== Zea mays Pyruvate orthophosphate dikinase2 (ZEAMMB73_Zm00001d010321) ==

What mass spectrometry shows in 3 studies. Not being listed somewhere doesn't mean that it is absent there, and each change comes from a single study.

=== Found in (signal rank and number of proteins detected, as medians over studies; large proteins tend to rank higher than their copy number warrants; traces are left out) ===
embryo; rank 710 of 1700 (1 study)
leaf; rank 800 of 1700 (1 study)
callus; rank 810 of 1400 (1 study)

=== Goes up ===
mature zygotic embryos of maize Tuxpeño VS-535 vs immature zygotic embryos of maize Tuxpeño VS-535; mature embryo vs immature embryo: 2x (n=3)

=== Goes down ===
callus induced in culture from mature zygotic embryos of maize Tuxpeño VS-535 vs mature zygotic embryos of maize Tuxpeño VS-535; callus induced from mature embryo (one month) vs mature embryo: 3.8x (n=3)
leaves of drought-sensitive popcorn inbred line L61 (Zea mays var. everta); water stress vs well-watered: quantified only in sensitive irrigated (n=3)
RuBisCO-depleted leaf extracts of maize inbred B73; drought (10 days) vs well-watered, in inbred B73: 3.3x (n=3)